Lysine-specific demethylase 9 (dpy-21), Caenorhabditis elegans [Q9GRZ3]

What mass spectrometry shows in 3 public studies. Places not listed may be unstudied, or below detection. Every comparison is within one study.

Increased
* cisplatin (300 ug/ml, 6 h) vs untreated, in sek-1 mutants [1-day-old adult Caenorhabditis elegans sek-1 mutant worms]: 1.7× (n=4)

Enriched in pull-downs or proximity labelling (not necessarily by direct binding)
* DAF-16::TurboID pull-down in daf-2(e1370) vs control line pull-down [streptavidin pull-downs of biotinylated proteins from whole Caenorhabditis elegans animals]: quantified only in DAF-16 daf-2 (n=3)
* UFD-3 TurboID pull-down vs no TurboID control [streptavidin pull-downs from Caenorhabditis elegans worms]: 13× (n=3)